**Homo sapiens B4DNW0 N-acyl-L-amino-acid amidohydrolase**

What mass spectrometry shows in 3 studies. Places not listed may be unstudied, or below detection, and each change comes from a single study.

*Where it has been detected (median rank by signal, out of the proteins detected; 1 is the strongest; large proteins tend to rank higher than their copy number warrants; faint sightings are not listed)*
liver microtissues [no. 200 of 1300 (1 study)]
kidney perfusate [no. 190 of 310 (1 study)]
T2 cells [no. 1300 of 4700 (1 study)]